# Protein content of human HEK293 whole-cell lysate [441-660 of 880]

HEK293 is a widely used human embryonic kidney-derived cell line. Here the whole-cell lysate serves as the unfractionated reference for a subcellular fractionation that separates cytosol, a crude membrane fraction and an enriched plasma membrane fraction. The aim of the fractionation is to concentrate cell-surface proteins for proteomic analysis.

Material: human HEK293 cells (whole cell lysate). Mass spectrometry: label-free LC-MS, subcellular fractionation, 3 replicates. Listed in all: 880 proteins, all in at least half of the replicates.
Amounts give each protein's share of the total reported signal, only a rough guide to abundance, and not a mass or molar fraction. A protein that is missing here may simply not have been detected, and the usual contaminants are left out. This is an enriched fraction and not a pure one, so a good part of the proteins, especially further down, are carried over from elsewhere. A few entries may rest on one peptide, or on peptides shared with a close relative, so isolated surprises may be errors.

| Rank | Symbol | Accession | Abundance (%) | Usual location |
| --- | --- | --- | --- | --- |
| 441 | EIF3D | O15371 | 0.034 | cytoplasm |
| 442 | NUDT5 | Q9UKK9 | 0.033 | nucleus |
| 443 | ECPAS | Q5VYK3 | 0.033 | endoplasmic reticulum and endosome |
| 444 | PCNA | P12004 | 0.033 | nucleus |
| 445 | AHNAK | Q09666 | 0.033 | nucleus |
| 446 | NOMO3 | J3KN36 | 0.033 |  |
| 447 | DLAT | P10515 | 0.033 | mitochondrion |
| 448 | IDH3A | P50213 | 0.033 | mitochondrion |
| 449 | RALY | Q5QPL9 | 0.033 |  |
| 450 | ACP1 | P24666 | 0.033 | cytoplasm |
| 451 | PGAM5 | Q96HS1 | 0.032 | mitochondrion |
| 452 | USP14 | A6NJA2 | 0.032 |  |
| 453 | SCP2 | P22307 | 0.032 | peroxisome and cytoplasm |
| 454 | NDUFV2 | E7EPT4 | 0.032 |  |
| 455 | RO60 | P10155 | 0.032 | cytoplasm |
| 456 | TCOF1 | E7ETY2 | 0.032 |  |
| 457 | USP5 | P45974 | 0.032 | cytoplasm and stress granule |
| 458 | ACAA2 | A0A0B4J2A4 | 0.032 |  |
| 459 | GMPS | P49915 | 0.031 | cytoplasm and cytosol |
| 460 | MRTO4 | Q9UKD2 | 0.031 | nucleus and nucleolus |
| 461 | PKN2 | Q16513 | 0.031 | cytoplasm and nucleus |
| 462 | EIF4G1 | E7EX73 | 0.03 |  |
| 463 | UBE2M | P61081 | 0.03 |  |
| 464 | RCN2 | Q14257 | 0.03 | endoplasmic reticulum |
| 465 | RANGAP1 | P46060 | 0.03 | cytoplasm and nucleus |
| 466 | RPS14 | P62263 | 0.03 | cytoplasm and nucleus |
| 467 | F8W809 | F8W809 | 0.03 |  |
| 468 | PSMB5 | P28074 | 0.03 | cytoplasm and nucleus |
| 469 | RANBP3 | B7Z7F3 | 0.03 |  |
| 470 | HARS1 | P12081 | 0.029 | cytoplasm |
| 471 | KARS1 | Q15046 | 0.029 | cytoplasm and cytosol |
| 472 | GLUD1 | P00367 | 0.029 | mitochondrion and endoplasmic reticulum |
| 473 | AP3D1 | O14617 | 0.029 | cytoplasm and Golgi |
| 474 | HSPA4L | O95757 | 0.029 | cytoplasm and nucleus |
| 475 | MCM7 | P33993 | 0.029 | nucleus and chromosome |
| 476 | NUDT21 | O43809 | 0.029 | nucleus and cytoplasm |
| 477 | CBS | P35520 | 0.029 | cytoplasm and nucleus |
| 478 | ATAD3A | Q9NVI7 | 0.029 | mitochondrion |
| 479 | ABCD3 | P28288 | 0.028 | peroxisome |
| 480 | STUB1 | Q9UNE7 | 0.028 | cytoplasm and nucleus |
| 481 | ANXA11 | P50995 | 0.028 | cytoplasm and melanosome |
| 482 | FKBP5 | Q13451 | 0.028 | cytoplasm and nucleus |
| 483 | ANXA2 | P07355 | 0.028 | secreted and extracellular space |
| 484 | DPYSL2 | Q16555 | 0.028 | cytoplasm and cytosol |
| 485 | XPO5 | Q9HAV4 | 0.028 | nucleus and cytoplasm |
| 486 | SSBP1 | Q04837 | 0.028 | mitochondrion |
| 487 | CDC37 | Q16543 | 0.028 | cytoplasm |
| 488 | DCTN2 | Q13561 | 0.028 | cytoplasm and cytoskeleton |
| 489 | COPE | O14579 | 0.028 | cytoplasm and Golgi |
| 490 | OGA | O60502 | 0.028 | nucleus and cytoplasm |
| 491 | SUPT5H | O00267 | 0.027 | nucleus |
| 492 | FLNB | O75369 | 0.027 | cytoplasm and cell cortex |
| 493 | CNN3 | Q15417 | 0.027 |  |
| 494 | FMR1 | R9WNI0 | 0.027 |  |
| 495 | SURF4 | Q5T8U5 | 0.027 |  |
| 496 | USP11 | P51784 | 0.027 | nucleus and cytoplasm |
| 497 | CNP | P09543 | 0.027 | membrane and melanosome |
| 498 | MCM6 | Q14566 | 0.027 | nucleus and chromosome |
| 499 | ISOC1 | Q96CN7 | 0.026 |  |
| 500 | UQCRFS1 | P47985 | 0.026 | mitochondrion |
| 501 | DYNLRB1 | B1AKR6 | 0.026 |  |
| 502 | PITRM1 | Q5JRX3 | 0.026 | mitochondrion |
| 503 | PRPS2 | P11908 | 0.026 |  |
| 504 | PSMA1 | P25786 | 0.026 | cytoplasm and nucleus |
| 505 | LRRC47 | Q8N1G4 | 0.026 |  |
| 506 | DAZAP1 | K7EQ55 | 0.026 |  |
| 507 | TXNDC12 | O95881 | 0.025 | endoplasmic reticulum |
| 508 | EIF5 | P55010 | 0.025 | cytoplasm |
| 509 | CDK1 | P06493 | 0.025 | nucleus and cytoplasm |
| 510 | UBE2K | P61086 | 0.025 | cytoplasm |
| 511 | CARHSP1 | Q9Y2V2 | 0.025 | cytoplasm and p-body |
| 512 | DARS1 | P14868 | 0.025 | cytoplasm and cytosol |
| 513 | KRT18 | P05783 | 0.025 | nucleus and cytoplasm |
| 514 | CLIC1 | O00299 | 0.024 | nucleus and cytoplasm |
| 515 | ABCE1 | P61221 | 0.024 | cytoplasm and mitochondrion |
| 516 | SARS1 | Q5T5C7 | 0.024 |  |
| 517 | SF3B3 | Q15393 | 0.024 | nucleus |
| 518 | NPC1 | O15118 | 0.024 | late endosome membrane and lysosome |
| 519 | FLOT1 | O75955 | 0.024 | cell membrane and endosome |
| 520 | MPST | P25325 | 0.024 | cytoplasm and mitochondrion |
| 521 | RBM39 | Q14498 | 0.024 | nucleus |
| 522 | GSPT1 | H3BR35 | 0.024 |  |
| 523 | PRXL2A | Q9BRX8 | 0.024 | cytoplasm and secreted |
| 524 | DNAJB11 | Q9UBS4 | 0.024 | endoplasmic reticulum |
| 525 | NNT | Q13423 | 0.023 | mitochondrion |
| 526 | MYO1C | F5H6E2 | 0.023 |  |
| 527 | SMC2 | O95347 | 0.023 | nucleus and cytoplasm |
| 528 | DDX23 | Q9BUQ8 | 0.023 | nucleus and chromosome |
| 529 | ADH5 | P11766 | 0.023 | cytoplasm |
| 530 | SYAP1 | Q96A49 | 0.023 | cytoplasm and perinuclear region |
| 531 | PPP2R2A | P63151 | 0.023 |  |
| 532 | COPB2 | P35606 | 0.023 | cytoplasm and cytosol |
| 533 | CZIB | Q9NWV4 | 0.023 |  |
| 534 | PELP1 | C9JFV4 | 0.023 |  |
| 535 | GAA | P10253 | 0.023 | lysosome |
| 536 | RBM42 | K7EP90 | 0.022 |  |
| 537 | ANXA1 | P04083 | 0.022 | nucleus and cytoplasm |
| 538 | SPC24 | K7EMX1 | 0.022 |  |
| 539 | RCC2 | Q9P258 | 0.022 | nucleus and nucleolus |
| 540 | CNOT1 | A5YKK6 | 0.022 | cytoplasm and p-body |
| 541 | BAG6 | A0A0G2JK23 | 0.022 |  |
| 542 | SNRPE | P62304 | 0.022 | cytoplasm and cytosol |
| 543 | KCTD12 | Q96CX2 | 0.022 | presynaptic cell membrane and postsynaptic cell membrane |
| 544 | NCAPD2 | Q15021 | 0.022 | nucleus and cytoplasm |
| 545 | SRSF10 | Q5JRI1 | 0.022 |  |
| 546 | CD276 | Q5ZPR3 | 0.022 | membrane |
| 547 | LIG3 | P49916 | 0.021 | mitochondrion and nucleus |
| 548 | PRDX5 | P30044 | 0.021 | mitochondrion and cytoplasm |
| 549 | GNAI3 | P08754 | 0.021 | cytoplasm and cell membrane |
| 550 | PSPC1 | Q8WXF1 | 0.021 | nucleus and nucleolus |
| 551 | COMT | P21964 | 0.021 | cytoplasm and cell membrane |
| 552 | SUMF2 | J3KQJ1 | 0.021 |  |
| 553 | MYG1 | Q9HB07 | 0.021 | nucleus and nucleoplasm |
| 554 | SRSF11 | Q05519 | 0.021 | nucleus |
| 555 | LGALS3BP | Q08380 | 0.021 | secreted and extracellular space |
| 556 | CAST | E9PCH5 | 0.021 |  |
| 557 | UTRN | P46939 | 0.021 | postsynaptic cell membrane and cytoplasm |
| 558 | SLC4A7 | C9JRP1 | 0.02 |  |
| 559 | CUTA | O60888 | 0.02 |  |
| 560 | NDUFS7 | O75251 | 0.02 | mitochondrion |
| 561 | SEC22B | O75396 | 0.02 | endoplasmic reticulum and Golgi |
| 562 | MTHFD1L | B7ZM99 | 0.02 |  |
| 563 | SERBP1 | Q8NC51 | 0.02 | cytoplasm and nucleus |
| 564 | USP7 | Q93009 | 0.02 | nucleus and cytoplasm |
| 565 | VPS35 | Q96QK1 | 0.02 | cytoplasm and membrane |
| 566 | DDX6 | P26196 | 0.02 | cytoplasm and p-body |
| 567 | RPL37A | P61513 | 0.02 | cytoplasm |
| 568 | SF3B2 | Q13435 | 0.02 | nucleus |
| 569 | IDE | P14735 | 0.02 | cytoplasm and cytosol |
| 570 | ITPA | Q9BY32 | 0.02 | cytoplasm |
| 571 | DSG2 | Q14126 | 0.02 | cell membrane and cell junction |
| 572 | GALK1 | P51570 | 0.02 |  |
| 573 | BUB3 | O43684 | 0.019 | nucleus and chromosome |
| 574 | ERO1A | Q96HE7 | 0.019 | endoplasmic reticulum and Golgi |
| 575 | HMGB3 | E9PES6 | 0.019 |  |
| 576 | FAF2 | Q96CS3 | 0.019 | cytoplasm and lipid droplet |
| 577 | TMEM43 | Q9BTV4 | 0.019 | endoplasmic reticulum and nucleus |
| 578 | ADK | P55263 | 0.019 | nucleus and cytoplasm |
| 579 | RHOC | Q5JR08 | 0.019 |  |
| 580 | PITHD1 | Q9GZP4 | 0.019 | cytoplasm |
| 581 | COPG2 | Q9UBF2 | 0.019 | cytoplasm and cytosol |
| 582 | ARL2 | P36404 | 0.019 | mitochondrion and cytoplasm |
| 583 | SRRT | Q9BXP5 | 0.019 | nucleus and nucleoplasm |
| 584 | UBE2O | Q9C0C9 | 0.019 | cytoplasm and nucleus |
| 585 | TFRC | P02786 | 0.019 | cell membrane and melanosome |
| 586 | WDR1 | O75083 | 0.018 | cytoplasm and cytoskeleton |
| 587 | DFFA | O00273 | 0.018 | cytoplasm |
| 588 | PSMD4 | P55036 | 0.018 |  |
| 589 | FANCI | Q9NVI1 | 0.018 | nucleus and cytoplasm |
| 590 | CYP51A1 | Q16850 | 0.018 | endoplasmic reticulum and microsome membrane |
| 591 | ADSS2 | P30520 | 0.018 | cytoplasm and mitochondrion |
| 592 | ARHGEF2 | Q92974 | 0.018 | cytoplasm and cytoskeleton |
| 593 | SRPRA | P08240 | 0.018 | endoplasmic reticulum |
| 594 | A0A087WUB9 | A0A087WUB9 | 0.018 |  |
| 595 | SRI | C9J0K6 | 0.018 |  |
| 596 | IGF2R | P11717 | 0.018 | Golgi and endosome membrane |
| 597 | TRIP13 | Q15645 | 0.018 |  |
| 598 | PRMT5 | O14744 | 0.018 | cytoplasm and nucleus |
| 599 | H9KV28 | H9KV28 | 0.017 |  |
| 600 | LMAN2 | Q12907 | 0.017 | endoplasmic reticulum and Golgi |
| 601 | PSMD3 | O43242 | 0.017 |  |
| 602 | UBR4 | Q5T4S7 | 0.017 | cytoplasm and cytoskeleton |
| 603 | OAT | P04181 | 0.017 | mitochondrion |
| 604 | NUCB2 | P80303 | 0.017 | Golgi and membrane |
| 605 | CSNK1A1 | P48729 | 0.017 | cytoplasm and cytoskeleton |
| 606 | PSMB4 | P28070 | 0.017 | cytoplasm and nucleus |
| 607 | PGP | A6NDG6 | 0.017 |  |
| 608 | CALD1 | E9PGZ1 | 0.017 |  |
| 609 | NAA15 | Q9BXJ9 | 0.017 | cytoplasm and nucleus |
| 610 | ITGB1 | P05556 | 0.017 | cell membrane and cell projection |
| 611 | LPCAT1 | Q8NF37 | 0.017 | endoplasmic reticulum and Golgi |
| 612 | NDUFS2 | O75306 | 0.017 | mitochondrion |
| 613 | GRB2 | P62993 | 0.017 | nucleus and cytoplasm |
| 614 | AKR1B1 | P15121 | 0.017 | cytoplasm |
| 615 | XPNPEP1 | Q5T6H7 | 0.017 |  |
| 616 | NSUN2 | Q08J23 | 0.017 | nucleus and nucleolus |
| 617 | DHRS4 | Q9BTZ2 | 0.017 | peroxisome and nucleus |
| 618 | A0A087WXU3 | A0A087WXU3 | 0.016 |  |
| 619 | EDC4 | Q6P2E9 | 0.016 | cytoplasm and p-body |
| 620 | PPIH | O43447 | 0.016 | nucleus and cytoplasm |
| 621 | SRSF2 | J3QL05 | 0.016 |  |
| 622 | PTPN13 | Q12923 | 0.016 | cytoplasm and cytoskeleton |
| 623 | BYSL | Q13895 | 0.016 | cytoplasm and nucleus |
| 624 | CPNE1 | F2Z2V0 | 0.016 |  |
| 625 | IDH1 | O75874 | 0.016 | cytoplasm and cytosol |
| 626 | H7BY58 | H7BY58 | 0.016 |  |
| 627 | PPP1R7 | Q15435 | 0.016 | nucleus |
| 628 | EPPK1 | A0A075B730 | 0.016 |  |
| 629 | DCTPP1 | Q9H773 | 0.016 | mitochondrion and nucleus |
| 630 | PDCD6 | O75340 | 0.016 | endoplasmic reticulum and cytoplasmic vesicle |
| 631 | ACSL3 | O95573 | 0.016 | mitochondrion and peroxisome |
| 632 | TPR | P12270 | 0.016 | nucleus and nuclear pore complex |
| 633 | GDI1 | P31150 | 0.016 | cytoplasm and Golgi |
| 634 | ASNS | P08243 | 0.016 |  |
| 635 | TIMM44 | O43615 | 0.016 | mitochondrion |
| 636 | ANXA7 | P20073 | 0.016 |  |
| 637 | MMS19 | Q96T76 | 0.016 | nucleus and cytoplasm |
| 638 | PYGL | P06737 | 0.015 | cytoplasm and cytosol |
| 639 | SCFD1 | Q8WVM8 | 0.015 | cytoplasm and endoplasmic reticulum |
| 640 | CDK5RAP3 | Q96JB5 | 0.015 | endoplasmic reticulum and cytoplasm |
| 641 | TMTC3 | Q6ZXV5 | 0.015 | membrane and endoplasmic reticulum |
| 642 | GOLPH3 | Q9H4A6 | 0.015 | Golgi and mitochondrion |
| 643 | PDCD10 | Q9BUL8 | 0.015 | cytoplasm and Golgi |
| 644 | DPY30 | Q9C005 | 0.015 | nucleus and Golgi |
| 645 | MSN | P26038 | 0.015 | cell membrane and cytoplasm |
| 646 | PSMD6 | Q15008 | 0.015 |  |
| 647 | TOP1 | P11387 | 0.015 | nucleus and nucleolus |
| 648 | RRM2 | P31350 | 0.015 | cytoplasm and nucleus |
| 649 | SMS | P52788 | 0.015 |  |
| 650 | ITGA5 | P08648 | 0.015 | cell membrane and cell junction |
| 651 | AIMP2 | Q13155 | 0.015 | cytoplasm and cytosol |
| 652 | DRG2 | P55039 | 0.015 | nucleus and cytoplasm |
| 653 | ENAH | Q8N8S7 | 0.015 | cytoplasm and cytoskeleton |
| 654 | A8MT02 | A8MT02 | 0.015 |  |
| 655 | RPL7A | P62424 | 0.015 | cytoplasm |
| 656 | DNAJC7 | Q99615 | 0.015 | cytoplasm and nucleus |
| 657 | AP1G1 | O43747 | 0.015 | Golgi and cytoplasmic vesicle |
| 658 | NDUFA9 | Q16795 | 0.014 | mitochondrion |
| 659 | SGTA | O43765 | 0.014 | cytoplasm and nucleus |
| 660 | ACAT2 | Q9BWD1 | 0.014 | cytoplasm and cytosol |